Title: Pseudomonas aeruginosa fruR Fructose transport system repressor FruR

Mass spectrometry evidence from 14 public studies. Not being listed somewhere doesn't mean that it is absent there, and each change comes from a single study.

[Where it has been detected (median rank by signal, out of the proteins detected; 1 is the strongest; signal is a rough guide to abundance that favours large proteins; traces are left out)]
  cultured cells (Pseudomonas aeruginosa with Pseudomonas phage WCHPA-P1): no. 720 of 3400 (1 study)
  cultured cells (Pseudomonas aeruginosa with Pseudomonas phage phiKZ): no. 800 of 3000 (2 studies, 500 to 1100)
  cultured cells: no. 1100 of 2800 (11 studies, middle half 1000 to 1300)
  intracellular in epithelial cells (Pseudomonas aeruginosa with Homo sapiens): no. 2600 of 4200 (1 study)

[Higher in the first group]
  Pseudomonas aeruginosa cultured in LB medium to early stationary phase | oxaborole-resistant mutant 10 vs wild type | 1.8× (n=4)
  Pseudomonas aeruginosa cultured in LB medium to early stationary phase | oxaborole-resistant mutant 11 vs wild type | 1.5× (n=4)

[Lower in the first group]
  Pseudomonas aeruginosa UCBPP-PA14 cells in MOPS minimal medium | nutrient-replete growth vs 48 h nitrogen starvation | 1.8× (n=4)

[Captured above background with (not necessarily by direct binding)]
  probe-labelled, biotin-enriched proteins from Pseudomonas aeruginosa PAO1 cells | heme probe IW39 vs DMSO, cells grown in minimal medium | 2.5× (n=4)